**Human in vivo 3-minute salivary pellicle formed on gold [1-177 of 354]**

The acquired pellicle is the protein film that adsorbs from saliva onto any surface in the mouth within minutes. Gold specimens were held in the buccal sulcus of the lower jaw of healthy non-smokers for 3 minutes, and the adsorbed proteins were eluted, separated by gel electrophoresis and identified by mass spectrometry. Gold was one of several restorative materials compared against bovine enamel to see whether the substrate shapes the early pellicle.

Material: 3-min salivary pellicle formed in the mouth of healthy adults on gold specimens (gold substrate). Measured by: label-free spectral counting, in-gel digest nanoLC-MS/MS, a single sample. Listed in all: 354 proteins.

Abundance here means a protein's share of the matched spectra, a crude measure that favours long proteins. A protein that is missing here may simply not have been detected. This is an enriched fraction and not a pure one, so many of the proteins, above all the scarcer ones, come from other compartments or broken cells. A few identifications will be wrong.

Lysozyme C (LYZ) [P61626]: 3.3%, annotated in: secreted; Carbonic anhydrase 6 (CA6) [P23280]: 3%, annotated in: secreted; Zymogen granule protein 16 homolog B (ZG16B) [ZG16B_HUMAN]: 2.9%; Protein-glutamine gamma-glutamyltransferase E (TGM3) [Q08188]: 1.8%, annotated in: cytoplasm; BPI fold-containing family A member 2 (BPIFA2) [Q96DR5]: 1.7%, annotated in: secreted; Apolipoprotein A-I (APOA1) [P02647]: 1.7%, annotated in: secreted; Protein S100-A9 (S100A9) [P06702]: 1.6%, annotated in: secreted and cytoplasm; Albumin (ALB) [P02768]: 1.5%, annotated in: secreted; Keratin, type II cytoskeletal 5 (KRT5) [P13647]: 1.5%, annotated in: cytoplasm; Protein S100-A8 (S100A8) [P05109]: 1.4%, annotated in: secreted and cytoplasm; Keratin, type I cytoskeletal 14 (KRT14) [P02533]: 1.3%, annotated in: cytoplasm and nucleus; Complement C4-B (C4B) [P0C0L5]: 1.2%, annotated in: secreted and synapse; Actin, cytoplasmic 1 (ACTB/ACTG1) [P60709]: 1.1%, annotated in: cytoplasm and cytoskeleton; Lactotransferrin (LTF) [P02788]: 1.1%, annotated in: secreted and cytoplasmic granule; Prolactin-inducible protein (PIP) [P12273]: 0.95%, annotated in: secreted; Desmoplakin (DSP) [P15924]: 0.89%, annotated in: cell junction and desmosome; Annexin A1 (ANXA1) [P04083]: 0.84%, annotated in: nucleus and cytoplasm; Keratin, type II cytoskeletal 6A (KRT6A) [P02538]: 0.78%; Complement C3 (C3) [P01024]: 0.7%, annotated in: secreted and cell surface; Keratin, type I cytoskeletal 16 (KRT16) [P08779]: 0.67%; Antileukoproteinase (SLPI) [P03973]: 0.65%, annotated in: secreted; Keratin, type II cytoskeletal 4 (KRT4) [P19013]: 0.64%; 14-3-3 protein zeta/delta (YWHAZ) [P63104]: 0.64%, annotated in: cytoplasm and melanosome; Immunoglobulin kappa light chain (P0DOX7): 0.64%, annotated in: secreted and cell membrane; Myeloperoxidase (MPO) [P05164]: 0.6%, annotated in: lysosome; Keratin, type I cytoskeletal 13 (KRT13) [P13646]: 0.57%; Immunoglobulin heavy constant gamma 3 (IGHG3) [P01860]: 0.57%, annotated in: secreted and cell membrane.
Desmoglein-1 (DSG1) [Q02413]: 0.57%, annotated in: cell membrane and cell junction; Fibrinogen beta chain (FGB) [P02675]: 0.51%, annotated in: secreted; Gelsolin (GSN) [P06396]: 0.5%, annotated in: cytoplasm and cytoskeleton; Pyruvate kinase PKM (PKM) [P14618]: 0.5%, annotated in: cytoplasm and nucleus; Immunoglobulin gamma-1 heavy chain (IGHG1) [P0DOX5]: 0.49%, annotated in: secreted and cell membrane; Cystatin-SN (CST1) [P01037]: 0.45%, annotated in: secreted; Neutrophil defensin 1 (DEFA1/DEFA3) [P59665]: 0.44%, annotated in: secreted; Junction plakoglobin (JUP) [P14923]: 0.42%, annotated in: cell junction and adherens junction; Lactoperoxidase (LPO) [P22079]: 0.41%, annotated in: secreted and cytoplasm; Matrix Gla protein (MGP) [P08493]: 0.37%, annotated in: secreted; Annexin A2 (ANXA2) [P07355]: 0.37%, annotated in: secreted and extracellular space; Fibrinogen gamma chain (FGG) [P02679]: 0.37%, annotated in: secreted; Polymeric immunoglobulin receptor (PIGR) [P01833]: 0.35%, annotated in: cell membrane and secreted; 14-3-3 protein sigma (SFN) [P31947]: 0.35%, annotated in: cytoplasm and nucleus; Leukocyte elastase inhibitor (SERPINB1) [P30740]: 0.34%, annotated in: secreted and cytoplasm; BPI fold-containing family B member 1 (BPIFB1) [Q8TDL5]: 0.34%, annotated in: secreted; Alpha-amylase 1 (AMY1A) [AMY1_HUMAN]: 0.34%; Immunoglobulin lambda-1 light chain (P0DOX8): 0.33%, annotated in: secreted and cell membrane; Plastin-2 (LCP1) [P13796]: 0.33%, annotated in: cytoplasm and cytoskeleton; Glyceraldehyde-3-phosphate dehydrogenase (GAPDH) [P04406]: 0.32%, annotated in: cytoplasm and cytosol; Fructose-bisphosphate aldolase A (ALDOA) [P04075]: 0.31%, annotated in: cytoplasm and myofibril; Keratin, type II cytoskeletal 78 (KRT78) [Q8N1N4]: 0.31%; Calpain-1 catalytic subunit (CAPN1) [P07384]: 0.31%, annotated in: cytoplasm and cell membrane; Filaggrin-2 (FLG2) [Q5D862]: 0.3%, annotated in: cytoplasm and cytoplasmic granule; Immunoglobulin heavy constant mu (IGHM) [P01871]: 0.28%, annotated in: secreted and cell membrane; Immunoglobulin heavy constant alpha 1 (IGHA1) [P01876]: 0.28%, annotated in: secreted and cell membrane; Mucin-7 (MUC7) [Q8TAX7]: 0.26%, annotated in: secreted.
Serotransferrin (TF) [P02787]: 0.26%, annotated in: secreted; Myeloblastin (PRTN3) [P24158]: 0.25%, annotated in: cytoplasmic granule and secreted; Elongation factor 1-alpha 1 (EEF1A1/EEF1A1P5) [P68104]: 0.24%, annotated in: cytoplasm and nucleus; Desmocollin-1 (DSC1) [Q08554]: 0.24%, annotated in: cell membrane and cell junction; Keratin, type II cuticular Hb6 (KRT86) [O43790]: 0.24%; Protein LEG1 homolog (LEG1) [Q6P5S2]: 0.24%, annotated in: secreted; Arginase-1 (ARG1) [P05089]: 0.23%, annotated in: cytoplasm and cytoplasmic granule; Complement factor H (CFH) [P08603]: 0.23%, annotated in: secreted; Transketolase (TKT) [P29401]: 0.23%; Desmoglein-3 (DSG3) [P32926]: 0.22%, annotated in: cell membrane and cell junction; Keratin, type I cuticular Ha1 (KRT31) [Q15323]: 0.22%; Cystatin-D (CST5) [P28325]: 0.22%, annotated in: secreted; Fibrinogen alpha chain (FGA) [P02671]: 0.21%, annotated in: secreted; Vitamin D-binding protein (GC) [P02774]: 0.21%, annotated in: secreted; Tubulin beta chain (TUBB) [P07437]: 0.21%, annotated in: cytoplasm and cytoskeleton; Profilin-1 (PFN1) [P07737]: 0.21%, annotated in: cytoplasm and cytoskeleton; Cathelicidin antimicrobial peptide (CAMP) [P49913]: 0.21%, annotated in: secreted and vesicle; Phosphoglycerate kinase 1 (PGK1) [P00558]: 0.2%, annotated in: cytoplasm and cytosol; Ribonuclease 4 (RNASE4) [P34096]: 0.2%, annotated in: secreted; Immunoglobulin heavy constant gamma 2 (IGHG2) [P01859]: 0.2%, annotated in: secreted and cell membrane; 14-3-3 protein epsilon (YWHAE) [P62258]: 0.2%, annotated in: nucleus and cytoplasm; Apolipoprotein A-IV (APOA4) [P06727]: 0.2%, annotated in: secreted; Catalase (CAT) [P04040]: 0.2%, annotated in: peroxisome; Keratin, type II cytoskeletal 80 (KRT80) [Q6KB66]: 0.2%; N-acetyl-D-glucosamine kinase (NAGK) [Q9UJ70]: 0.2%; 6-phosphogluconate dehydrogenase, decarboxylating (PGD) [P52209]: 0.2%, annotated in: cytoplasm; Fatty acid-binding protein 5 (FABP5) [Q01469]: 0.19%, annotated in: cytoplasm and nucleus.
Cystatin-B (CSTB) [P04080]: 0.19%, annotated in: cytoplasm and nucleus; Cornulin (CRNN) [Q9UBG3]: 0.19%, annotated in: cytoplasm; Suprabasin (SBSN) [Q6UWP8]: 0.19%, annotated in: secreted; Apolipoprotein B-100 (APOB) [P04114]: 0.19%, annotated in: cytoplasm and secreted; Proline-rich protein 27 (PRR27) [Q6MZM9]: 0.18%, annotated in: secreted; Cofilin-1 (CFL1) [P23528]: 0.18%, annotated in: nucleus and cytoplasm; Keratinocyte proline-rich protein (KPRP) [Q5T749]: 0.18%, annotated in: cytoplasm; Thrombospondin-1 (THBS1) [P07996]: 0.18%, annotated in: secreted and cell surface; Plasminogen (PLG) [P00747]: 0.18%, annotated in: secreted; Serine protease HTRA1 (HTRA1) [Q92743]: 0.16%, annotated in: cell membrane and secreted; Keratin, type I cytoskeletal 17 (KRT17) [Q04695]: 0.16%, annotated in: cytoplasm; Kallikrein-10 (KLK10) [O43240]: 0.16%, annotated in: secreted; Protein-arginine deiminase type-1 (PADI1) [Q9ULC6]: 0.16%, annotated in: cytoplasm; Apolipoprotein E (APOE) [P02649]: 0.16%, annotated in: secreted and extracellular space; Alpha-enolase (ENO1) [P06733]: 0.16%, annotated in: cytoplasm and cell membrane; Tropomyosin alpha-3 chain (TPM3) [P06753]: 0.16%, annotated in: cytoplasm and cytoskeleton; Heat shock protein beta-1 (HSPB1) [P04792]: 0.16%, annotated in: cytoplasm and nucleus; Apolipoprotein A-II (APOA2) [P02652]: 0.16%, annotated in: secreted; Large ribosomal subunit protein uL11 (RPL12) [P30050]: 0.15%, annotated in: cytoplasm; Peroxiredoxin-1 (PRDX1) [Q06830]: 0.15%, annotated in: cytoplasm and melanosome; Alpha-actinin-4 (ACTN4) [O43707]: 0.15%, annotated in: nucleus and cytoplasm; Neutrophil elastase (ELANE) [P08246]: 0.15%, annotated in: cytoplasmic vesicle and phagosome; Macrophage-capping protein (CAPG) [P40121]: 0.15%, annotated in: nucleus and cytoplasm; Scavenger receptor cysteine-rich domain-containing protein DMBT1 (DMBT1) [Q9UGM3]: 0.14%, annotated in: secreted; F-box only protein 50 (NCCRP1) [Q6ZVX7]: 0.14%, annotated in: cytoplasm; Glucose-6-phosphate isomerase (GPI) [P06744]: 0.14%, annotated in: cytoplasm and secreted; Mesothelin (MSLN) [Q13421]: 0.14%, annotated in: cell membrane and Golgi.
Zinc-alpha-2-glycoprotein (AZGP1) [P25311]: 0.14%, annotated in: secreted; Serpin B3 (SERPINB3) [P29508]: 0.14%, annotated in: cytoplasm; Histidine-rich glycoprotein (HRG) [P04196]: 0.14%, annotated in: secreted; Cathepsin D (CTSD) [P07339]: 0.14%, annotated in: lysosome and melanosome; Sulfhydryl oxidase 1 (QSOX1) [O00391]: 0.14%, annotated in: Golgi and secreted; Peroxiredoxin-6 (PRDX6) [P30041]: 0.13%, annotated in: cytoplasm and lysosome; Protein S100-A12 (S100A12) [P80511]: 0.13%, annotated in: secreted and cytoplasm; Cathepsin G (CTSG) [P08311]: 0.13%, annotated in: cell membrane and cytoplasmic granule; Small proline-rich protein 3 (SPRR3) [Q9UBC9]: 0.13%, annotated in: cytoplasm; Elongation factor 2 (EEF2) [P13639]: 0.13%, annotated in: cytoplasm and nucleus; Inter-alpha-trypsin inhibitor heavy chain H2 (ITIH2) [P19823]: 0.13%, annotated in: secreted; Peptidyl-prolyl cis-trans isomerase A (PPIA) [P62937]: 0.13%, annotated in: cytoplasm and secreted; Serum paraoxonase/arylesterase 1 (PON1) [P27169]: 0.13%, annotated in: secreted and extracellular space; MAM domain-containing protein 2 (MAMDC2) [Q7Z304]: 0.13%, annotated in: secreted and extracellular space; Heat shock 70 kDa protein 1A (HSPA1A/HSPA1B) [P0DMV8]: 0.13%, annotated in: cytoplasm and nucleus; Plakophilin-1 (PKP1) [Q13835]: 0.13%, annotated in: cell junction and desmosome; All-trans-retinol dehydrogenase [NAD(+)] ADH7 (ADH7) [P40394]: 0.13%, annotated in: cytoplasm; Calpain small subunit 1 (CAPNS1) [P04632]: 0.13%, annotated in: cytoplasm and cell membrane; Glutathione S-transferase P (GSTP1) [P09211]: 0.13%, annotated in: cytoplasm and mitochondrion; Calmodulin-like protein 3 (CALML3) [P27482]: 0.13%; Tubulin alpha-1B chain (TUBA1B) [P68363]: 0.13%, annotated in: cytoplasm and cytoskeleton; Alpha-2-macroglobulin-like protein 1 (A2ML1) [A8K2U0]: 0.13%, annotated in: secreted; Caspase-14 (CASP14) [P31944]: 0.13%, annotated in: cytoplasm and nucleus; Adenylyl cyclase-associated protein 1 (CAP1) [Q01518]: 0.12%, annotated in: cell membrane; Mucin-5B (MUC5B) [Q9HC84]: 0.12%, annotated in: secreted; Cystatin-SA (CST2) [P09228]: 0.12%, annotated in: secreted; Peroxiredoxin-5, mitochondrial (PRDX5) [P30044]: 0.12%, annotated in: mitochondrion and cytoplasm.
Antithrombin-III (SERPINC1) [P01008]: 0.12%, annotated in: secreted and extracellular space; Small ribosomal subunit protein eS19 (RPS19) [P39019]: 0.12%, annotated in: cytoplasm and nucleus; Azurocidin (AZU1) [P20160]: 0.12%, annotated in: cytoplasmic granule membrane; Apolipoprotein D (APOD) [P05090]: 0.12%, annotated in: secreted; Secreted frizzled-related protein 1 (SFRP1) [Q8N474]: 0.12%, annotated in: secreted; Protein S100-A14 (S100A14) [Q9HCY8]: 0.11%, annotated in: cytoplasm; Serpin B12 (SERPINB12) [Q96P63]: 0.11%, annotated in: cytoplasm; Small ribosomal subunit protein uS2 (RPSA) [P08865]: 0.11%, annotated in: cell membrane and cytoplasm; ERO1-like protein alpha (ERO1A) [Q96HE7]: 0.11%, annotated in: endoplasmic reticulum and Golgi; C-X-C motif chemokine 5 (CXCL5) [P42830]: 0.11%, annotated in: secreted; L-lactate dehydrogenase A chain (LDHA) [P00338]: 0.11%, annotated in: cytoplasm; Protein disulfide-isomerase (P4HB) [P07237]: 0.11%, annotated in: endoplasmic reticulum and melanosome; Glutaminyl-peptide cyclotransferase (QPCT) [Q16769]: 0.11%, annotated in: secreted; Immunoglobulin kappa constant (IGKC) [P01834]: 0.11%, annotated in: secreted and cell membrane; Immunoglobulin lambda constant 2 (IGLC2/IGLC3) [P0DOY2]: 0.11%, annotated in: secreted and cell membrane; 14-3-3 protein beta/alpha (YWHAB) [P31946]: 0.11%, annotated in: cytoplasm and melanosome; Endoplasmic reticulum chaperone BiP (HSPA5) [P11021]: 0.11%, annotated in: endoplasmic reticulum and melanosome; Monocyte differentiation antigen CD14 (CD14) [P08571]: 0.11%, annotated in: cell membrane and secreted; Heat shock protein HSP 90-beta (HSP90AB1) [P08238]: 0.099%, annotated in: cytoplasm and melanosome; Prosaposin (PSAP) [P07602]: 0.099%, annotated in: lysosome and secreted; Rho GDP-dissociation inhibitor 2 (ARHGDIB) [P52566]: 0.099%, annotated in: cytoplasm and cytosol; Ubiquitin-ribosomal protein eL40 fusion protein (UBA52/RPS27A/UBB/…) [P62987]: 0.099%, annotated in: cytoplasm and nucleus; Neuroblast differentiation-associated protein AHNAK (AHNAK) [Q09666]: 0.099%, annotated in: nucleus; Myosin-9 (MYH9) [P35579]: 0.099%, annotated in: cytoplasm and cytoskeleton; Vimentin (VIM) [P08670]: 0.099%, annotated in: cytoplasm and cytoskeleton; Osteoclast-stimulating factor 1 (OSTF1) [Q92882]: 0.099%, annotated in: cytoplasm; Alpha-1-antitrypsin (SERPINA1) [P01009]: 0.099%, annotated in: secreted and endoplasmic reticulum.
Cysteine-rich secretory protein 3 (CRISP3) [P54108]: 0.099%, annotated in: secreted; Protein S100-A11 (S100A11) [P31949]: 0.099%, annotated in: cytoplasm and nucleus; Thioredoxin (TXN) [P10599]: 0.099%, annotated in: nucleus and cytoplasm; Protein disulfide-isomerase A6 (PDIA6) [Q15084]: 0.099%, annotated in: endoplasmic reticulum and cell membrane; Cellular retinoic acid-binding protein 2 (CRABP2) [P29373]: 0.099%, annotated in: cytoplasm and endoplasmic reticulum; Immunoglobulin heavy variable 3-23 (IGHV3-23/IGHV3-30/IGHV3-35) [P01764]: 0.088%, annotated in: secreted and cell membrane; Keratin, type II cuticular Hb2 (KRT82) [Q9NSB4]: 0.088%; Eosinophil cationic protein (RNASE3) [P12724]: 0.088%, annotated in: secreted; Ras-related protein Ral-A (RALA) [P11233]: 0.088%, annotated in: cell membrane and cleavage furrow; Nucleoside diphosphate kinase A (NME1) [P15531]: 0.088%, annotated in: cytoplasm and nucleus; Vitronectin (VTN) [P04004]: 0.088%, annotated in: secreted and extracellular space; Synaptic vesicle membrane protein VAT-1 homolog (VAT1) [Q99536]: 0.088%, annotated in: cytoplasm and mitochondrion; Perilipin-3 (PLIN3) [O60664]: 0.088%, annotated in: lipid droplet and endosome membrane; Protein disulfide-isomerase A4 (PDIA4) [P13667]: 0.088%, annotated in: endoplasmic reticulum and melanosome; Bactericidal permeability-increasing protein (BPI) [P17213]: 0.088%, annotated in: secreted and cytoplasmic granule membrane.

Secreted salivary proteins such as ZG16B, lysozyme, carbonic anhydrase 6, BPIFA2, prolactin-inducible protein and cystatin-SN rank high, alongside neutrophil proteins (S100A8/A9, myeloperoxidase, defensin 1) that are normally present in oral fluid. Albumin, apolipoprotein A-I, fibrinogen chains and complement point to a serum or crevicular fluid contribution. Mucosal keratins such as KRT4/KRT13 and KRT5/KRT14 likely come from shed oral epithelial cells rather than from saliva itself.